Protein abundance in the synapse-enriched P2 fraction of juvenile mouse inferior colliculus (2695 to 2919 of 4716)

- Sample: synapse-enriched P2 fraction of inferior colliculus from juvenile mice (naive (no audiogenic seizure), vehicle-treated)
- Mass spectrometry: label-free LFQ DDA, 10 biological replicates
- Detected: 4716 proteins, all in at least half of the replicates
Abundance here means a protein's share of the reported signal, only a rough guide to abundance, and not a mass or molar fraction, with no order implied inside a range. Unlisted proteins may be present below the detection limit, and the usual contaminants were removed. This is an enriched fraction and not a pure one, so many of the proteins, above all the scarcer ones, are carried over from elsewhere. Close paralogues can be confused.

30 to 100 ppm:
- Abca5: known location: Golgi and lysosome
- Acads: known location: mitochondrion
- Acap2: known location: endosome membrane and cell membrane
- Acot1: known location: cytoplasm and cytosol
- Acot2: known location: mitochondrion
- Agfg2
- Aida
- Aip: known location: cytoplasm
- Akt3: known location: nucleus and cytoplasm
- Ap3s2: known location: Golgi and cytoplasmic vesicle membrane
- Api5: known location: nucleus and cytoplasm
- Aplp2: known location: cell membrane and nucleus
- Arcn1: known location: cytoplasm and Golgi
- Arfgef2: known location: cytoplasm and membrane
- Arfip1: known location: Golgi
- Arhgef12: known location: cytoplasm and membrane
- Armc6
- Asns
- Borcs5: known location: lysosome
- Brox: known location: nucleus
- Bub3: known location: nucleus and chromosome
- C2cd4c
- Cacna1e: known location: membrane
- Camk1: known location: cytoplasm and nucleus
- Camk1d: known location: cytoplasm and nucleus
- Capn1: known location: cytoplasm and cell membrane
- Carmil1: known location: cytoplasm and cytoskeleton
- Ccny: known location: cell membrane
- Cdk17
- Chchd2: known location: nucleus and mitochondrion
- Clstn3: known location: postsynaptic cell membrane and endoplasmic reticulum
- Cnnm1: known location: cell membrane
- Commd6: known location: nucleus and cytoplasm
- Commd8: known location: cytoplasm and nucleus
- Copz1: known location: cytoplasm and Golgi
- Cpm: known location: cell membrane
- Cpne1: known location: nucleus and cytoplasm
- Cpne2: known location: cytoplasm and nucleus
- Crtac1: known location: secreted and extracellular space
- Crtc1: known location: cytoplasm and nucleus
- Csnk1g3: known location: cytoplasm
- Ctps2
- Ddx3y: known location: cytoplasm and nucleus
- Dhx29: known location: cytoplasm
- Dmd: known location: cell membrane and sarcolemma
- Dnajb14: known location: endoplasmic reticulum and nucleus
- Dnajb6: known location: cytoplasm and perinuclear region
- Dnajc13
- Doc2a: known location: cytoplasmic vesicle and secretory vesicle
- Echdc1: known location: cytoplasm and cytosol
- Edc3: known location: cytoplasm and p-body
- Edil3: known location: secreted
- Ehbp1: known location: cytoplasm and membrane
- Elp1: known location: cytoplasm and nucleus
- Elp2: known location: cytoplasm and nucleus
- Elp3: known location: cytoplasm and nucleus
- Emc4: known location: endoplasmic reticulum
- Entpd3: known location: cell membrane
- Ephx2: known location: cytoplasm and peroxisome
- Erc1: known location: cytoplasm and cytoskeleton
- Esco1: known location: nucleus and chromosome
- Exoc5: known location: cytoplasm and midbody
- Exoc8: known location: cytoplasm and perinuclear region
- Fah
- Fga: known location: secreted
- Frmpd3
- Frrs1l: known location: cell membrane and synapse
- Gapvd1: known location: membrane and endosome
- Gclc
- Gfm1: known location: mitochondrion
- Gigyf2
- Gipc1: known location: cytoplasm and membrane
- Gla: known location: lysosome
- Golga1: known location: Golgi and cytoplasmic vesicle
- GOLGA7B: known location: cell membrane and Golgi
- Golph3: known location: Golgi and mitochondrion
- Gtf2i: known location: cytoplasm and nucleus
- Hcn4: known location: cell membrane
- Heph: known location: basolateral cell membrane
- Hnmt: known location: cytoplasm
- Homer3: known location: cytoplasm and postsynaptic density
- Hsd11b1: known location: endoplasmic reticulum
- Iba57: known location: mitochondrion
- Itih3: known location: secreted
- Itsn2: known location: cytoplasm
- Jpt1: known location: nucleus and cytoplasm
- Katnb1: known location: cytoplasm and cytoskeleton
- Kcnd3: known location: cell membrane and sarcolemma
- Kcnq2: known location: cell membrane
- Kdsr: known location: endoplasmic reticulum
- Kifbp: known location: cytoplasm and cytoskeleton
- Kndc1: known location: cell projection and dendrite
- Lclat1: known location: endoplasmic reticulum
- Lcp1: known location: cytoplasm and cytoskeleton
- Limch1: known location: cytoplasm and cytoskeleton
- Lpcat4: known location: endoplasmic reticulum
- Ltn1: known location: cytoplasm and cytosol
- Macroh2a2: known location: nucleus and chromosome
- Map2k6: known location: nucleus and cytoplasm
- Map7: known location: cytoplasm and perinuclear region
- Mapk9: known location: cytoplasm and nucleus
- Mcfd2: known location: endoplasmic reticulum and Golgi
- Mlycd: known location: cytoplasm and mitochondrion
- Mpp1: known location: cell membrane and cell projection
- Mpp3: known location: apical cell membrane and cell membrane
- Mrpl1: known location: mitochondrion
- Mrpl11: known location: mitochondrion
- Mrpl15: known location: mitochondrion
- Mrpl2: known location: mitochondrion
- Mrpl28: known location: mitochondrion
- Mrpl39: known location: mitochondrion
- Mrpl45: known location: mitochondrion
- Mrpl49: known location: mitochondrion
- Mrps15: known location: mitochondrion
- Mrps31: known location: mitochondrion
- Mrps35: known location: mitochondrion
- Msi1: known location: cytoplasm and nucleus
- Msrb2: known location: mitochondrion
- Mt2
- Nav1: known location: cytoplasm and cytoskeleton
- Nedd4: known location: cytoplasm and nucleus
- Osbp: known location: cytoplasm and cytosol
- Oxnad1
- Paip1
- Pals1: known location: Golgi and cell membrane
- Pam16: known location: mitochondrion
- Pcbp3: known location: cytoplasm
- Pde4b
- Pdk1: known location: mitochondrion
- Pdp1: known location: mitochondrion
- Pdzd8: known location: endoplasmic reticulum
- Pelo: known location: cytoplasm
- Pick1
- Pip4p2: known location: late endosome membrane and lysosome
- Plppr4: known location: postsynaptic density membrane
- Plrg1: known location: nucleus
- Plxnb1: known location: cell membrane
- Pnck: known location: cytoplasm and nucleus
- Pnpt1: known location: cytoplasm and mitochondrion
- Poldip3: known location: nucleus and cytoplasm
- Ppm1l: known location: membrane
- Prpsap1
- Psmd4
- Psmf1: known location: cytoplasm and endoplasmic reticulum
- Psph: known location: cytoplasm and cytosol
- Ptp4a2: known location: cell membrane and early endosome
- Ptpmt1: known location: mitochondrion
- Ptpn5: known location: endoplasmic reticulum and cytoplasm
- Pum1: known location: cytoplasm and p-body
- Rab27b: known location: membrane and late endosome
- Rab2b: known location: cell membrane and endoplasmic reticulum
- Rab9a: known location: cell membrane and endoplasmic reticulum
- Ralgapb
- Ranbp6: known location: cytoplasm and nucleus
- Rap2a: known location: midbody and cell projection
- Rapgef2
- Raph1
- Rbms3: known location: cytoplasm
- Rdh11: known location: endoplasmic reticulum
- Rgs7bp: known location: nucleus and cytoplasm
- Rhot2: known location: mitochondrion
- Rims1: known location: cell membrane and synapse
- Rp2: known location: cell membrane and cell projection
- Rraga: known location: cytoplasm and nucleus
- Rufy1: known location: early endosome membrane
- Ryr2: known location: sarcoplasmic reticulum membrane
- Scamp3: known location: membrane
- Sec63: known location: endoplasmic reticulum
- Seh1l: known location: chromosome and centromere
- Sf1: known location: nucleus
- Sh3bp1: known location: cell projection and cell junction
- Sh3gl3: known location: cytoplasm and early endosome membrane
- Sipa1l1: known location: cytoplasm and cytoskeleton
- Sirt5: known location: mitochondrion and cytoplasm
- Skic8: known location: nucleus and cytoplasm
- Skt: known location: cytoplasm and cytoskeleton
- Slc25a10: known location: mitochondrion
- Slc38a2: known location: cell membrane
- Slk: known location: cytoplasm
- Slmap: known location: cell membrane and sarcolemma
- Smpd3: known location: Golgi and cell membrane
- Spats2l: known location: cytoplasm and nucleus
- Spcs1: known location: endoplasmic reticulum
- Srsf5: known location: nucleus
- Stau2: known location: cytoplasm and nucleus
- Stxbp3: known location: cytoplasm and cytosol
- Tagln2
- Tapt1: known location: cytoplasm and cytoskeleton
- Tars3: known location: cytoplasm and nucleus
- Tenm2: known location: cell membrane and presynaptic cell membrane
- Tex264: known location: endoplasmic reticulum and cytoplasmic vesicle
- Tigar: known location: cytoplasm and nucleus
- Tm9sf3: known location: membrane
- Tmed5: known location: endoplasmic reticulum and Golgi
- Tmem11: known location: mitochondrion
- Tmem214: known location: endoplasmic reticulum
- Tmsb15b1
- Tomm34: known location: cytoplasm and mitochondrion
- Top2b: known location: nucleus and nucleolus
- Tph2
- Trappc4: known location: postsynaptic cell membrane and Golgi
- Trim32: known location: cytoplasm
- Trpm3: known location: cell membrane
- Tsg101: known location: cytoplasm and early endosome membrane
- Tubg2: known location: cytoplasm and cytoskeleton
- Uba6
- Ubxn7: known location: nucleus
- Unc13a: known location: cytoplasm and cell membrane
- Uqcc2: known location: mitochondrion
- Usp30: known location: mitochondrion
- Vps26c: known location: endosome
- Vps51: known location: Golgi and recycling endosome
- Wars2: known location: mitochondrion
- Washc2: known location: early endosome membrane and cell membrane
- Wdr41: known location: cytoplasm
- Wdr77: known location: nucleus and cytoplasm
- Wipf2: known location: cytoplasm and cytoskeleton
- Wnk1: known location: cytoplasm and nucleus
- Xpnpep1: known location: cytoplasm and cytosol
- Ythdf3: known location: cytoplasm and cytosol
- Zc3h15: known location: cytoplasm and nucleus
- Zc3h7b
- Zfyve1: known location: Golgi and endoplasmic reticulum
- Znf365: known location: cytoplasm and cytoskeleton
- Znf512: known location: nucleus